## H2B clustered histone 18 (H2BC18), Bos taurus

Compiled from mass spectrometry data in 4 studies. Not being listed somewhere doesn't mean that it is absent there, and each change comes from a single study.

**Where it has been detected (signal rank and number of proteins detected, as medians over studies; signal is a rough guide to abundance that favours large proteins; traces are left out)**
* endometrial epithelial cells | no. 21 of 1700 (1 study)
* sperm | no. 220 of 1400 (1 study)
* milk | no. 180 of 400 (1 study)
* Brie cheese (microbial community with Bos taurus) | no. 890 of 1400 (1 study)

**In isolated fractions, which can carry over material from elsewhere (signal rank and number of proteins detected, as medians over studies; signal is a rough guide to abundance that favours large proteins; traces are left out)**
* liver, membranes | no. 17 of 1000 (1 study)